## CYP2C18 – Cytochrome P450 2C18, Homo sapiens

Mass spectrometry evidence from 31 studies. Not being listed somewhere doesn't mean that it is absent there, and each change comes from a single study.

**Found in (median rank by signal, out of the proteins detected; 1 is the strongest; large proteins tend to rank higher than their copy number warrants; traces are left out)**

- jejunal enteroids  no. 1400 of 6700 (1 study)
- enteroids  no. 2300 of 6300 (1 study)
- hepatocytes  no. 2000 of 4300 (6 studies, 1100 to 3100)
- hepatocyte spheroids  no. 1700 of 3200 (3 studies, 1500 to 1900)
- pancreas  no. 2400 of 6200 (1 study)
- primary hepatocytes  no. 2200 of 4900 (3 studies, 760 to 2200)
- jejunal enterocytes  no. 2500 of 6200 (1 study)
- intestinal epithelial cell monolayers  no. 2700 of 5500 (1 study)
- esophagus  no. 2900 of 6000 (1 study)
- liver spheroids  no. 3000 of 5900 (1 study)
- liver  no. 2800 of 5000 (12 studies, middle half 2300 to 3300)
- jejunal mucosa  no. 3300 of 6400 (1 study)
- transplanted colon organoids  no. 4300 of 6700 (1 study)
- head and neck squamous cell carcinoma tumor  no. 6400 of 9200 (1 study)

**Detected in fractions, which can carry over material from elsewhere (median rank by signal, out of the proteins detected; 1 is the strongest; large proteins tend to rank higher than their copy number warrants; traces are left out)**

- liver, RIPA-soluble fraction  no. 340 of 2200 (1 study)
- liver, microsomes  no. 1100 of 3800 (1 study)

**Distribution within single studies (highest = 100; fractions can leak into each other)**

- hepatocytes 100

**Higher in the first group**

- microdissected parenchymal regions of pancreas from pancreatic ductal adenocarcinoma patients | neoplastic parenchyma vs histologically healthy acinar parenchyma | 3.5x (n=9)
- fresh-frozen tumour tissue from patients with liver or bile duct cancers | hepatocellular carcinoma vs intrahepatic cholangiocarcinoma on normal liver | 9.4x (n=6)

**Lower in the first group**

- liver tissue from patients with hepatocellular carcinoma | hepatocellular carcinoma tumor vs adjacent non-tumor tissue | 2x (n=124)
- immune cell-depleted cell pellets (tumor, hepatocyte and stromal cells) from liver tissue of patients with hepatocellular carcinoma | hepatocellular carcinoma tumor vs adjacent non-tumorous liver | 2.5x (n=29)
- RIPA-soluble protein fraction of human liver tissue | severe alcohol-related hepatitis vs healthy liver | 7.3x (n=11)
- RIPA-soluble protein fraction of human liver tissue | severe alcohol-related hepatitis vs alcohol-related cirrhosis | 4.4x (n=12)
- primary human hepatocytes in culture | diclofenac (6 h) vs untreated | 1.6x (n=3)

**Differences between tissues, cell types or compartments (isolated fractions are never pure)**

- Homo sapiens | hepatic stellate cells vs hepatocytes | quantified only in Hepatocytes (n=3)
- Homo sapiens | liver sinusoidal endothelial cells vs hepatocytes | quantified only in Hepatocytes (n=3)